# CTHT_0043960 – PH domain-containing protein in Chaetomium thermophilum [G0S8Z2]

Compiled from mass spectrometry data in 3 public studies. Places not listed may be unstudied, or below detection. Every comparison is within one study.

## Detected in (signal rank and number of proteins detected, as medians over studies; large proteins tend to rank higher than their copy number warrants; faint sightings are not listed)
- mycelium; #130 of 3700 (1 study)
- cultured cells; #320 of 5000 (1 study)

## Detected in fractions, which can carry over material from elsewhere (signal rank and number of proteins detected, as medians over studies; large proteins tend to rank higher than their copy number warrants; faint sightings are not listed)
- cultured cells, high-molecular-weight SEC fractions; #110 of 3000 (1 study)